**Rattus norvegicus Farp1, FERM, ARHGEF and pleckstrin domain-containing protein 1 [F1LYQ8]**

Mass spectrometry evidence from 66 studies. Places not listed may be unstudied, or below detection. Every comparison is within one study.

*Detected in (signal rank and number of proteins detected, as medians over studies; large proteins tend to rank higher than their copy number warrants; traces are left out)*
* cerebellar white matter; no. 460 of 4900 (1 study)
* cerebellum molecular layer; no. 550 of 5100 (1 study)
* lateral septum; no. 720 of 3800 (1 study)
* submandibular gland; no. 830 of 4700 (1 study)
* neurointermediate lobe of pituitary; no. 1100 of 7400 (2 studies, 970 to 1200)
* heart primordium; no. 1100 of 7200 (1 study)
* biotube graft; no. 570 of 1600 (1 study)
* bone marrow mesenchymal stromal cells; no. 1300 of 7300 (1 study)
* primitive heart tube; no. 1300 of 7100 (1 study)
* cortical neurons; no. 910 of 3300 (2 studies, 630 to 1200)
* medial amygdala; no. 1100 of 4500 (1 study)
* INS-1 cells; no. 1100 of 5000 (1 study)
* Sertoli cells; no. 1200 of 4400 (1 study)
* trigeminal ganglion; no. 1300 of 4800 (1 study)
* INS-1 832/13 cells; no. 1100 of 3200 (1 study)
* astrocytes; no. 1200 of 3700 (1 study)
* hippocampus; no. 1300 of 4400 (9 studies, middle half 980 to 1600)
* neocortex; no. 1200 of 3300 (1 study)
* glomerulus; no. 1700 of 6200 (1 study)
* lung; no. 1600 of 5100 (3 studies, 1400 to 2100)
* cardiac fibroblasts; no. 1200 of 2800 (1 study)
* cerebral cortex; no. 1500 of 3900 (1 study)
* INS-1E cells; no. 2500 of 10000 (1 study)
* spinal cord; no. 1900 of 5500 (4 studies, 930 to 2700)
* kidney; no. 1800 of 5100 (5 studies, 1800 to 2600)
* frontal cortex; no. 2000 of 5800 (2 studies, 1300 to 2800)
* brain; no. 1500 of 3300 (8 studies, middle half 1300 to 1600)
* prostate; no. 1700 of 3900 (1 study)
* RCS cells; no. 1700 of 3400 (1 study)
* ovary; no. 1400 of 2400 (1 study)
* nucleus accumbens; no. 2200 of 5900 (2 studies, 1800 to 2600)
* kidney tubules; no. 2300 of 5900 (1 study)
* heart ventricle; no. 1400 of 2100 (1 study)
* medial prefrontal cortex; no. 2000 of 4500 (1 study)
* R28 cells; no. 2200 of 4200 (1 study)
* liver; no. 2300 of 4300 (4 studies, 1500 to 2600)
* cardiomyocytes; no. 2500 of 4200 (2 studies, 2000 to 3100)
* atrial cardiomyocytes; no. 2700 of 4400 (1 study)
* heart; no. 3700 of 6500 (2 studies, 3200 to 4100)
* left ventricle; no. 3600 of 5400 (1 study)
* left atrium; no. 3800 of 5600 (1 study)
* right atrium; no. 3900 of 5700 (1 study)

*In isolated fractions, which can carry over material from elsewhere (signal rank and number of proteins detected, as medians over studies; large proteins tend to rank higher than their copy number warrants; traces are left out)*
* L6 myoblasts, membranes; no. 190 of 6200 (1 study)
* cultured neurons, membranes; no. 390 of 2300 (1 study)
* INS-1E cells, nucleus; no. 1100 of 9300 (1 study)
* frontal cortex, synaptosomes; no. 1100 of 6700 (1 study)
* hippocampus, synaptoneurosomes; no. 870 of 3800 (1 study)
* INS-1E cells, membranes; no. 1800 of 9300 (1 study)

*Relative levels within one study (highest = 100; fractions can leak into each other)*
* microvascular fragment spheroids 100, angiotumoroids 47, tumor cell spheroids 38
* fractions of INS-1E cells: nucleus 100, membranes 35, whole 23, cytoplasm 3

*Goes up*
* NHE6 knockout vs wild type [hippocampus of 8.5-month-old male rats]: 1.3-fold (n=7)
* Tbx18 transduction vs GFP transduction [neonatal rat ventricular myocytes in culture]: 1.8-fold (n=5)

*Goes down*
* angiotumoroid (tumor cells plus microvascular fragments) vs microvascular fragment spheroid [angiotumoroids of primary rat breast tumor cells co-cultured with adipose-derived microvascular fragments in low-attachment culture vs spheroids of rat adipose-derived microvascular fragments grown in low-attachment culture]: 2-fold (n=4)
* 7-day myotubes vs undifferentiated myoblasts [membrane-enriched fraction of rat L6 myoblast cell line differentiated into myotubes]: 1.4-fold (n=3)

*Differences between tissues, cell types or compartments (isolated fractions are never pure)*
* synaptic vesicle fraction vs synaptosome fraction [Rattus norvegicus brain]: 4.1-fold lower (n=3)
* brain vs liver [Rattus norvegicus]: 2.1-fold higher (n=3)
* cardiac fibroblasts vs cardiomyocytes [Rattus norvegicus]: 2.2-fold higher (n=3)
* cytoplasm vs total lysate [Rattus norvegicus INS-1E cells]: 9.9-fold lower (n=3)
* nucleus vs total lysate [Rattus norvegicus INS-1E cells]: 4.1-fold higher (n=3)
* liver vs brain [Rattus norvegicus]: 4.6-fold lower (n=8, technical repeats)

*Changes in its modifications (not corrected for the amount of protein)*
* S20 phosphorylation (F1LYQ8): hyperosmotic stress vs untreated [differentiated rat L6 myotubes]: 4.5-fold lower (n=3)
* S23 phosphorylation (F1LYQ8): hyperosmotic stress vs untreated [differentiated rat L6 myotubes]: 2.1-fold lower (n=3)
* S336 and/or S340 phosphorylation (F1LYQ8): aripiprazole vs untreated [differentiated rat L6 myotubes]: 1.8-fold lower (n=4)
* S370 and/or T371 phosphorylation (F1LYQ8): aripiprazole vs untreated [differentiated rat L6 myotubes]: 1.6-fold lower (n=4)
* S427 phosphorylation (F1LYQ8): hyperosmotic stress vs untreated [differentiated rat L6 myotubes]: 1.9-fold lower (n=3)
* S900 phosphorylation (F1LYQ8): hyperosmotic stress vs untreated [differentiated rat L6 myotubes]: 5.3-fold lower (n=3)
* T24 phosphorylation (F1LYQ8): hyperosmotic stress vs untreated [differentiated rat L6 myotubes]: 2.3-fold lower (n=3)